== cnot2 CCR4-NOT transcription complex subunit 2 in Danio rerio ==

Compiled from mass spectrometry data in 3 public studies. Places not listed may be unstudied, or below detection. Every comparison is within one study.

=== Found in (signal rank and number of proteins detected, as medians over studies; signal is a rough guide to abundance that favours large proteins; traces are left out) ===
embryo | no. 2900 of 7700 (1 study)
larval trunk | no. 2700 of 5700 (1 study)
PAC2 cells | no. 3900 of 6400 (1 study)